3-ketoacyl-CoA reductase (Tc00.1047053509213.100) in Trypanosoma cruzi

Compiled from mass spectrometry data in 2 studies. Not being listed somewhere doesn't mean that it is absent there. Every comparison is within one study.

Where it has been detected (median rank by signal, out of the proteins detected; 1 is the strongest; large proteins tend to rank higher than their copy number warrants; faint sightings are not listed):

- cultured cells  #510 of 1900 (1 study)
- trypomastigotes  #2100 of 3400 (1 study)
- epimastigotes  #4500 of 7500 (1 study)